Title: Mut, Methylmalonyl-CoA mutase mitochondrial, Mesocricetus auratus

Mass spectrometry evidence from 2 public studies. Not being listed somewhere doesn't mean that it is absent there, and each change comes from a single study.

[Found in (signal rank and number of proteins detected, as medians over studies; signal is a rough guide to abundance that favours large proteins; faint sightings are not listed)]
  BHK-21 cells [no. 410 of 7000 (1 study)]
  inferior colliculus [no. 1200 of 5000 (1 study)]

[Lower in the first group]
  4 °C cold exposure vs 37 °C, in hamster BHK-21 fibroblast cells: 1.4-fold (n=4)